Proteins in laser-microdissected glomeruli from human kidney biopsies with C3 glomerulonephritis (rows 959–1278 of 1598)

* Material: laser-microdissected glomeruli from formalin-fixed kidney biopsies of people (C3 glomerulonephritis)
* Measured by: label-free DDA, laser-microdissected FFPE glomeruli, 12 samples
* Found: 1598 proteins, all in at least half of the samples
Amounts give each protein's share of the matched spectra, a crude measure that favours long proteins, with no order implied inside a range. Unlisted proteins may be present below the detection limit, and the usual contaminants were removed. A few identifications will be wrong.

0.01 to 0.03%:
ABLIM2 (Actin-binding LIM protein 2); ACADM (Medium-chain specific acyl-CoA dehydrogenase, mitochondrial); ACY1 (Aminoacylase-1); AIFM1 (Apoptosis-inducing factor 1, mitochondrial); ALAD (Delta-aminolevulinic acid dehydratase); ALDH6A1 (Methylmalonate-semialdehyde/malonate-semialdehyde dehydrogenase [acylating], mitochondrial); ANXA3 (Annexin A3); APOA5 (Apolipoprotein A-V); APOC1 (Apolipoprotein C-I).
APOD (Apolipoprotein D); APOL2 (Apolipoprotein L2); ARHGEF17 (Rho guanine nucleotide exchange factor 17); ARPC5 (Actin-related protein 2/3 complex subunit 5); ARRB2/ARRB1 (Beta-arrestin-2); ASAH1 (Acid ceramidase); ATP2B4 (Plasma membrane calcium-transporting ATPase 4); ATP5MF (ATP synthase F(0) complex subunit f, mitochondrial); ATP5PB (ATP synthase peripheral stalk subunit b, mitochondrial).
AZU1 (Azurocidin); BCAP31 (B-cell receptor-associated protein 31); BDH2 (Dehydrogenase/reductase SDR family member 6); BHMT (Betaine--homocysteine S-methyltransferase 1); BLVRA (Biliverdin reductase A); C1orf198 (Uncharacterized protein C1orf198); C1QA (Complement C1q subcomponent subunit A); C1QBP (Complement component 1 Q subcomponent-binding protein, mitochondrial); CAMK2B/CAMK2G/CAMK2D/… (Calcium/calmodulin-dependent protein kinase type II subunit beta).
CAPG (Macrophage-capping protein); CARHSP1 (Calcium-regulated heat-stable protein 1); CD74 (HLA class II histocompatibility antigen gamma chain); CD81 (CD81 antigen); CDH5 (Cadherin-5); CDV3 (Protein CDV3 homolog); CGNL1 (Cingulin-like protein 1); CLIC2 (Chloride intracellular channel protein 2); COPB1 (Coatomer subunit beta).
COPB2 (Coatomer subunit beta'); COPS4 (COP9 signalosome complex subunit 4); COX5B (Cytochrome c oxidase subunit 5B, mitochondrial); CRIP1 (Cysteine-rich protein 1); CRKL (Crk-like protein); CSE1L (Exportin-2); CSNK2A1/CSNK2A3 (Casein kinase II subunit alpha); CST3 (Cystatin-C); CST4 (Cystatin-S).
CTSZ (Cathepsin Z); CYB5B (Cytochrome b5 type B); DDTL/DDT (D-dopachrome decarboxylase-like protein); DES (Desmin); DNAJC8 (DnaJ homolog subfamily C member 8); DNM1L (Dynamin-1-like protein); ECM1 (Extracellular matrix protein 1); EEA1 (Early endosome antigen 1); EFNB2/EFNB1 (Ephrin-B2).
EIF2S1 (Eukaryotic translation initiation factor 2 subunit 1); EIF3CL/EIF3C (Eukaryotic translation initiation factor 3 subunit C-like protein); EIF3D (Eukaryotic translation initiation factor 3 subunit D); EIF3I (Eukaryotic translation initiation factor 3 subunit I); EIF4B (Eukaryotic translation initiation factor 4B); ELANE (Neutrophil elastase); EML2 (Echinoderm microtubule-associated protein-like 2); EPN1 (Epsin-1); ERP29 (Endoplasmic reticulum resident protein 29).
ESAM (Endothelial cell-selective adhesion molecule); ESYT2 (Extended synaptotagmin-2); FAM120A (Constitutive coactivator of PPAR-gamma-like protein 1); FBP1 (Fructose-1,6-bisphosphatase 1); FERMT3 (Fermitin family homolog 3); FKBP2 (Peptidyl-prolyl cis-trans isomerase FKBP2); FLII (Protein flightless-1 homolog); GALK1 (Galactokinase); GAS2 (Growth arrest-specific protein 2).
GCN1 (Stalled ribosome sensor GCN1); GIMAP6/GIMAP4 (GTPase IMAP family member 6); GLRX (Glutaredoxin-1); GNG12 (Guanine nucleotide-binding protein G(I)/G(S)/G(O) subunit gamma-12); GRB2 (Growth factor receptor-bound protein 2); GSTK1 (Glutathione S-transferase kappa 1); GSTT1 (Glutathione S-transferase theta-1); HAL (Histidine ammonia-lyase); HIBADH (3-hydroxyisobutyrate dehydrogenase, mitochondrial).
HMGB2 (High mobility group protein B2); HNRNPUL1 (Heterogeneous nuclear ribonucleoprotein U-like protein 1); HPRT1 (Hypoxanthine-guanine phosphoribosyltransferase); HSD17B12 (Very-long-chain 3-oxoacyl-CoA reductase); HSPA6/HSPA7 (Heat shock 70 kDa protein 6); IDH3A (Isocitrate dehydrogenase [NAD] subunit alpha, mitochondrial); IFITM1/IFITM3 (Putative dispanin subfamily A member 2d); IGHG4 (Immunoglobulin heavy constant gamma 4); IGKV3D-11/IGKV3-11 (Immunoglobulin kappa variable 3D-11).
KARS1 (Lysine--tRNA ligase); KLC1/KLC4 (Kinesin light chain 1); LAMTOR1 (Ragulator complex protein LAMTOR1); LGALS7 (Galectin-7); LHPP (Phospholysine phosphohistidine inorganic pyrophosphate phosphatase); LIMS2 (LIM and senescent cell antigen-like-containing domain protein 2); LMAN1 (Protein ERGIC-53); LRP1 (Prolow-density lipoprotein receptor-related protein 1); LYPLA1 (Acyl-protein thioesterase 1).
MAOB (Amine oxidase [flavin-containing] B); MAP1S (Microtubule-associated protein 1S); MAP6 (Microtubule-associated protein 6); MAPK3 (Mitogen-activated protein kinase 3); MGP (Matrix Gla protein); MRC2 (C-type mannose receptor 2); MT2A/MT1A/MT1E/… (Metallothionein-2); MYADM (Myeloid-associated differentiation marker); MYH14 (Myosin-14).
MYO6 (Unconventional myosin-VI); NAGK (N-acetyl-D-glucosamine kinase); NAPA/NAPB (Alpha-soluble NSF attachment protein); NDUFS3 (NADH dehydrogenase [ubiquinone] iron-sulfur protein 3, mitochondrial); NEDD8 (Ubiquitin-like protein NEDD8); NFASC (Neurofascin); NPTN (Neuroplastin); NUCKS1 (Nuclear ubiquitous casein and cyclin-dependent kinase substrate 1); NUDT21 (Cleavage and polyadenylation specificity factor subunit 5).
OLA1 (Obg-like ATPase 1); PABPN1 (Polyadenylate-binding protein 2); PALS1 (Protein PALS1); PARP1 (Poly [ADP-ribose] polymerase 1); PDCD5 (Programmed cell death protein 5); PDHA1/PDHA2 (Pyruvate dehydrogenase E1 component subunit alpha, somatic form, mitochondrial); PGLYRP2 (N-acetylmuramoyl-L-alanine amidase); PGM1 (Phosphoglucomutase-1); PGRMC2 (Membrane-associated progesterone receptor component 2).
PIN1P1/PIN1 (Putative PIN1-like protein); PLP2 (Proteolipid protein 2); PLPP3 (Phospholipid phosphatase 3); PPA1 (Inorganic pyrophosphatase); PPP1CA (Serine/threonine-protein phosphatase PP1-alpha catalytic subunit); PRELP (Prolargin); PRG3 (Proteoglycan 3); PRKACA/PRKACG (cAMP-dependent protein kinase catalytic subunit alpha); PRKAR1A (cAMP-dependent protein kinase type I-alpha regulatory subunit).
PRKAR2B (cAMP-dependent protein kinase type II-beta regulatory subunit); PRKCB/PRKCA (Protein kinase C beta type); PRPF19 (Pre-mRNA-processing factor 19); PSMA4 (Proteasome subunit alpha type-4); PSMB3 (Proteasome subunit beta type-3); PSMB6 (Proteasome subunit beta type-6); PSMB8 (Proteasome subunit beta type-8); PSMB9 (Proteasome subunit beta type-9); PSMC2 (26S proteasome regulatory subunit 7).
PSMC5 (26S proteasome regulatory subunit 8); PSMD1 (26S proteasome non-ATPase regulatory subunit 1); PSMD3 (26S proteasome non-ATPase regulatory subunit 3); PSMD5 (26S proteasome non-ATPase regulatory subunit 5); PTMS (Parathymosin); PTPA (Serine/threonine-protein phosphatase 2A activator); PUF60 (Poly(U)-binding-splicing factor PUF60); QARS1 (Glutamine--tRNA ligase); RAB1C/RAB1B (Putative Ras-related protein Rab-1C).
RANBP1 (Ran-specific GTPase-activating protein); RARS1 (Arginine--tRNA ligase, cytoplasmic); RFTN1 (Raftlin); RNPEP (Aminopeptidase B); RO60 (RNA-binding protein RO60); RPL21 (Large ribosomal subunit protein eL21); RPL32 (Large ribosomal subunit protein eL32); RPL34 (Large ribosomal subunit protein eL34); RPRD1B (Regulation of nuclear pre-mRNA domain-containing protein 1B).
RPS27L (Ribosomal protein eS27-like); S100A13 (Protein S100-A13); SAE1 (SUMO-activating enzyme subunit 1); SCARB2 (Lysosome membrane protein 2); SEC13 (Protein SEC13 homolog); SF3B3 (Splicing factor 3B subunit 3); SFN (14-3-3 protein sigma); SH3BGRL2 (SH3 domain-binding glutamic acid-rich-like protein 2); SKP1 (S-phase kinase-associated protein 1).
SLC25A11 (Mitochondrial 2-oxoglutarate/malate carrier protein); SNCA/SNCB (Alpha-synuclein); SNRNP200 (U5 small nuclear ribonucleoprotein 200 kDa helicase); SNRPD3 (Small nuclear ribonucleoprotein Sm D3); SNX2 (Sorting nexin-2); SNX3 (Sorting nexin-3); SNX6 (Sorting nexin-6); SPTBN4 (Spectrin beta chain, non-erythrocytic 4); SRP9 (Signal recognition particle 9 kDa protein).
SRSF3 (Serine/arginine-rich splicing factor 3); SRSF5 (Serine/arginine-rich splicing factor 5); SSR4 (Translocon-associated protein subunit delta); STAT3 (Signal transducer and activator of transcription 3); SUCLG2 (Succinate--CoA ligase [GDP-forming] subunit beta, mitochondrial); SYNE1 (Nesprin-1); TBCB (Tubulin-folding cofactor B); TCEAL5/TCEAL6/TCEAL3 (Transcription elongation factor A protein-like 5); THSD7A (Thrombospondin type-1 domain-containing protein 7A).
TMED2 (Transmembrane emp24 domain-containing protein 2); TMSB10 (Thymosin beta-10); TMX4 (Thioredoxin-related transmembrane protein 4); TNPO2/TNPO1 (Transportin-2); TPR (Nucleoprotein TPR); TUBB4A (Tubulin beta-4A chain); TUBB8 (Tubulin beta-8 chain); TWF1 (Twinfilin-1); UBA2 (SUMO-activating enzyme subunit 2).
UBXN1 (UBX domain-containing protein 1); UCHL1 (Ubiquitin carboxyl-terminal hydrolase isozyme L1); UGGT1 (UDP-glucose:glycoprotein glucosyltransferase 1); UGP2 (UTP--glucose-1-phosphate uridylyltransferase); UQCRB (Cytochrome b-c1 complex subunit 7); VAPA (Vesicle-associated membrane protein-associated protein A); VPS26A (Vacuolar protein sorting-associated protein 26A); VPS29 (Vacuolar protein sorting-associated protein 29); VPS4B/FIGNL1 (Vacuolar protein sorting-associated protein 4B).
YAP1/MAGI1 (Transcriptional coactivator YAP1).

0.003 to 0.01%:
ACP1 (Low molecular weight phosphotyrosine protein phosphatase); ADH1B/ADH1A/ADH4 (All-trans-retinol dehydrogenase [NAD(+)] ADH1B); ADK (Adenosine kinase); AKR1B1 (Aldo-keto reductase family 1 member B1); ANO6 (Anoctamin-6); AP2A2 (AP-2 complex subunit alpha-2); AP3D1 (AP-3 complex subunit delta-1); APEH (Acylamino-acid-releasing enzyme); ARCN1 (Coatomer subunit delta); ARHGEF12 (Rho guanine nucleotide exchange factor 12); ATP6V1E1/ATP6V1E2 (V-type proton ATPase subunit E 1); ATP6V1G1/ATP6V1G2 (V-type proton ATPase subunit G 1); BCL2L13 (Bcl-2-like protein 13); BST1 (ADP-ribosyl cyclase/cyclic ADP-ribose hydrolase 2); CD44 (CD44 antigen); CD9 (CD9 antigen); CD99 (CD99 antigen); CFD (Complement factor D); CNBP (CCHC-type zinc finger nucleic acid binding protein); COL3A1 (Collagen alpha-1(III) chain); CPSF6 (Cleavage and polyadenylation specificity factor subunit 6); CPT1A (Carnitine O-palmitoyltransferase 1, liver isoform); CROCC (Rootletin); CSPG4 (Chondroitin sulfate proteoglycan 4); DCXR (L-xylulose reductase); DNAJA2 (DnaJ homolog subfamily A member 2).
DYNC1LI1 (Cytoplasmic dynein 1 light intermediate chain 1); ECI1 (Enoyl-CoA delta isomerase 1, mitochondrial); EIF1AY/EIF1AX (Eukaryotic translation initiation factor 1A, Y-chromosomal); EIF1B/EIF1 (Eukaryotic translation initiation factor 1b); EIF2S3/EIF2S3B (Eukaryotic translation initiation factor 2 subunit 3); EML4 (Echinoderm microtubule-associated protein-like 4); FABP3 (Fatty acid-binding protein, heart); FAM98B/FAM98A (Protein FAM98B); FARSA (Phenylalanine--tRNA ligase alpha subunit); GATD3 (Glutamine amidotransferase-like class 1 domain-containing protein 3, mitochondrial); GET3 (ATPase GET3); GIMAP1 (GTPase IMAP family member 1); GJA5 (Gap junction alpha-5 protein); GMFB (Glia maturation factor beta); GPRIN3 (G protein-regulated inducer of neurite outgrowth 3); GSTA2 (Glutathione S-transferase A2); H2AC21 (Histone H2A type 2-B); H2AC4/H2AC25/H2AC6 (Histone H2A type 1-B/E); HINT2 (Adenosine 5'-monophosphoramidase HINT2); HMGN2/HMGN3 (Non-histone chromosomal protein HMG-17); HMGN4 (High mobility group nucleosome-binding domain-containing protein 4); IFI16/PYHIN1 (Gamma-interferon-inducible protein 16); IGKV4-1 (Immunoglobulin kappa variable 4-1); ITGB5 (Integrin beta-5); ITM2B (Integral membrane protein 2B); LAMP2 (Lysosome-associated membrane glycoprotein 2).
LPA (Apolipoprotein(a)); LUC7L/LUC7L2 (Putative RNA-binding protein Luc7-like 1); MPST (3-mercaptopyruvate sulfurtransferase); MTAP (S-methyl-5'-thioadenosine phosphorylase); MYCBP (c-Myc-binding protein); MYL1 (Myosin light chain 1/3, skeletal muscle isoform); NAMPT (Nicotinamide phosphoribosyltransferase); NAPRT (Nicotinate phosphoribosyltransferase); NCKAP1 (Nck-associated protein 1); NDUFAB1 (Acyl carrier protein, mitochondrial); PALM (Paralemmin-1); PFN2 (Profilin-2); PKP1 (Plakophilin-1); PLCD1 (1-phosphatidylinositol 4,5-bisphosphate phosphodiesterase delta-1); PLEKHO2 (Pleckstrin homology domain-containing family O member 2); POTEKP (Putative beta-actin-like protein 3); PRCP (Lysosomal Pro-X carboxypeptidase); PROS1 (Vitamin K-dependent protein S); PRPF8 (Pre-mRNA-processing-splicing factor 8); PSIP1 (PC4 and SFRS1-interacting protein); PSMB10 (Proteasome subunit beta type-10); PSMB7 (Proteasome subunit beta type-7); RAP1A (Ras-related protein Rap-1A); RAPH1 (Ras-associated and pleckstrin homology domains-containing protein 1); RBBP4 (Histone-binding protein RBBP4); RNASE3 (Eosinophil cationic protein).
RPL30 (Large ribosomal subunit protein eL30); RPL35 (Large ribosomal subunit protein uL29); RPL35A (Large ribosomal subunit protein eL33); RPL36A/RPL36AL (Large ribosomal subunit protein eL42); RPN2 (Dolichyl-diphosphooligosaccharide--protein glycosyltransferase subunit 2); RPS15 (Small ribosomal subunit protein uS19); RUVBL2 (RuvB-like 2); SCAMP2 (Secretory carrier-associated membrane protein 2); SCAMP3 (Secretory carrier-associated membrane protein 3); SCFD1 (Sec1 family domain-containing protein 1); SDCBP (Syntenin-1); SDHB (Succinate dehydrogenase [ubiquinone] iron-sulfur subunit, mitochondrial); SEPTIN10 (Septin-10); SF3A1 (Splicing factor 3A subunit 1); SF3B4 (Splicing factor 3B subunit 4); SLC25A24 (Mitochondrial adenyl nucleotide antiporter SLC25A24); SLC25A4 (ADP/ATP translocase 1); SLC25A5/SLC25A31 (ADP/ATP translocase 2); SLCO2A1 (Solute carrier organic anion transporter family member 2A1); SNRPB/SNRPN (Small nuclear ribonucleoprotein-associated proteins B and B'); SNRPE (Small nuclear ribonucleoprotein E); SNX12 (Sorting nexin-12); SRGAP2/SRGAP2C/SRGAP2B/… (SLIT-ROBO Rho GTPase-activating protein 2); SUGT1 (Protein SGT1 homolog); SWAP70 (Switch-associated protein 70); SYPL1 (Synaptophysin-like protein 1).
THRAP3 (Thyroid hormone receptor-associated protein 3); TMOD1/TMOD4 (Tropomodulin-1); TPD52 (Tumor protein D52); TSPAN9 (Tetraspanin-9); U2AF1 (Splicing factor U2AF 35 kDa subunit); UACA (Uveal autoantigen with coiled-coil domains and ankyrin repeats); UQCRHL/UQCRH (Cytochrome b-c1 complex subunit 6-like, mitochondrial); VTA1 (Vacuolar protein sorting-associated protein VTA1 homolog).